Prohibitin 1 (Phb1) in Drosophila melanogaster

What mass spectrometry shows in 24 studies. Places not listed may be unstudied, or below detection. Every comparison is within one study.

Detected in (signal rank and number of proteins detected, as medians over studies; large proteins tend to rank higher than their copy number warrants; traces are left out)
- flight muscle  rank 140 of 2200 (1 study)
- testis  rank 300 of 5700 (1 study)
- head  rank 270 of 4600 (4 studies, 180 to 330)
- prepupa  rank 340 of 6900 (1 study)
- whole body  rank 240 of 2500 (4 studies, 69 to 580)
- larva  rank 430 of 5100 (2 studies, 380 to 470)
- S2 cells (Drosophila melanogaster with Cricket paralysis virus)  rank 79 of 150 (1 study)
- midgut  rank 290 of 1900 (2 studies, 240 to 340)
- embryo  rank 290 of 1600 (1 study)
- S2R+ cells  rank 680 of 4200 (1 study)

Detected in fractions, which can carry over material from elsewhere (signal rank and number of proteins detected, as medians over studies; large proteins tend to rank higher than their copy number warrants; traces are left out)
- Kc167 cells, nucleus  rank 30 of 3600 (1 study)
- ovarian somatic cells, chromatin  rank 20 of 690 (1 study)
- L2-4 cells, final pellet  rank 63 of 3300 (1 study)
- L2-4 cells, soluble nuclear extract  rank 83 of 3800 (1 study)
- L2-4 cells, membranes  rank 93 of 3900 (1 study)
- S2 cells, lipid droplets  rank 120 of 4100 (1 study)
- embryo, nucleus  rank 130 of 3600 (1 study)
- L2-4 cells, chromatin  rank 180 of 3400 (1 study)
- brain, mitochondria  rank 180 of 2000 (1 study)
- L2-4 cells, cytoplasm  rank 370 of 3300 (1 study)

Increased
- P. entomophila infection (6 h) vs uninfected — dissected guts of adult male Drosophila melanogaster — 1.7-fold (n=5)
- P. entomophila infection (16 h) vs uninfected — dissected guts of adult male Drosophila melanogaster — 1.9-fold (n=5)
- P. entomophila infection (16 h) vs uninfected — dissected guts of adult female Drosophila melanogaster — 2.6-fold (n=5)

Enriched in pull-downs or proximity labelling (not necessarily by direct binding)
- dSTING-MiniTurbo pull-down vs EGFP control — streptavidin pull-downs of biotinylated proteins from Drosophila S2 cells — 5.9-fold (n=6)